# Proteome of Pseudomonas putida KT2440 with CRISPRi repression of PP_0368, PP_0815 and PP_1317 compared with a control strain

CRISPR interference blocks transcription of chosen genes using a catalytically inactive Cas9 directed by guide RNAs. This isoprenol-producing P. putida KT2440 strain carries a guide array against PP_0368 (an acyl-CoA dehydrogenase), PP_0815 (part of the cytochrome bo3 ubiquinol oxidase operon) and PP_1317. It is compared with a control CRISPRi strain without targeting guides.

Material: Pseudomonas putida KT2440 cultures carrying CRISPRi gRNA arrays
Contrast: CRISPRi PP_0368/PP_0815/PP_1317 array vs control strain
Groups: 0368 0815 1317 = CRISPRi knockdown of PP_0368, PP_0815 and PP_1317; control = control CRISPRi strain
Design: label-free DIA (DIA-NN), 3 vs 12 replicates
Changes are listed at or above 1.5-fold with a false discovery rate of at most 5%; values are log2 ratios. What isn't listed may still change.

Of 1424 proteins tested, 1 was higher and 1 lower in “0368 0815 1317” than in “control”.

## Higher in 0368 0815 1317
fadB Fatty acid oxidation complex subunit alpha [+1.9]

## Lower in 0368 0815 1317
PP_0368 Acyl-CoA dehydrogenase [-3.5]

The clear changes include a roughly twelvefold drop in the acyl-CoA dehydrogenase PP_0368 and a rise in the fatty acid oxidation subunit FadB. No effect of the PP_0815 or PP_1317 guides is visible among the changed proteins.